**Escherichia coli biofilm organic acids at 0.50% versus 0.01% magnesium sulfate**

Escherichia coli was grown as biofilms for 72 h in CFA medium supplemented to 0.50% (w/v) magnesium sulfate, the highest level tested, or kept at 0.01%. Raising Mg2+ is reported to inhibit biofilm formation and return cell morphology toward that of planktonic cells. Biofilm metabolites were extracted and quantified by targeted negative-ion LC-MS/MS.

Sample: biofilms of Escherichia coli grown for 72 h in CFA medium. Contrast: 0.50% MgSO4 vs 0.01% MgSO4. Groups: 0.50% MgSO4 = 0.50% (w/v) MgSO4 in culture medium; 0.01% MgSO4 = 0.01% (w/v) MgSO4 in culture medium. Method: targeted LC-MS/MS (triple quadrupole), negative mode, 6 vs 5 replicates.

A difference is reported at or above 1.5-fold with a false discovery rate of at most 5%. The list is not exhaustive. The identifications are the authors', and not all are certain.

Of 21 compounds compared, 2 were higher and 4 lower in “0.50% MgSO4” than in “0.01% MgSO4”.

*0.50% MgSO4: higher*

| Metabolite | Fold | Replicates agreeing |
| --- | --- | --- |
| Malic acid | 2.2× | 6/6 |
| cis-Aconitic acid | 1.9× | 6/6 |

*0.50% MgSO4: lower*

| Metabolite | Fold | Replicates agreeing |
| --- | --- | --- |
| Fumaric acid | 3.6× | 6/6 |
| Glycerol 2-phosphate | 3.5× | 6/6 |
| Glutaric acid | 2.9× | 6/6 |
| Citramalic acid | 2.1× | 6/6 |

Malate and fumarate are adjacent steps of the tricarboxylic acid cycle, yet they move in opposite directions here: malate is higher and fumarate lower at high magnesium. Cis-aconitate also rises, while glycerol 2-phosphate, glutarate and citramalate fall.